# Akkermansia muciniphila uvrB (UvrABC system protein B)

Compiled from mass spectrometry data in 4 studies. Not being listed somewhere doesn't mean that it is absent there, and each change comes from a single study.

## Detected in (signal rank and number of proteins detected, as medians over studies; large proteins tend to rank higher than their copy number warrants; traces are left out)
  cultured cells [rank 650 of 1400 (3 studies, 530 to 960)]

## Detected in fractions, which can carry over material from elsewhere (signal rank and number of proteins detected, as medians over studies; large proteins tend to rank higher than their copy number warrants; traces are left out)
  cultured cells, extracellular vesicles [rank 330 of 1200 (1 study)]

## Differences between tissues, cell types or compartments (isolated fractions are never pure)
  secreted fractions of Akkermansia muciniphila culture medium | extracellular vesicles vs EV-free supernatant | 4.1-fold higher (n=3)